MRPL13 – Large ribosomal subunit protein uL13m in Bos taurus [Q3SYS1]

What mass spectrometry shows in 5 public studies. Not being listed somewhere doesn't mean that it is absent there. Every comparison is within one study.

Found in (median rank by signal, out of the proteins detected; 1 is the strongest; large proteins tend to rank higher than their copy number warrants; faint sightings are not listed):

- myoblasts: rank 1600 of 4800 (1 study)
- kidney: rank 2100 of 5200 (1 study)
- MDBK cells (Bos taurus with Caprine alphaherpesvirus 1): rank 1700 of 3100 (1 study)
- MDBK cells: rank 1800 of 3100 (1 study)
- granulosa cells: rank 2500 of 4100 (1 study)

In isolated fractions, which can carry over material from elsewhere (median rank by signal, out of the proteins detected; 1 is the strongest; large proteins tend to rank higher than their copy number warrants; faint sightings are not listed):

- heart, mitochondria: rank 790 of 3500 (1 study)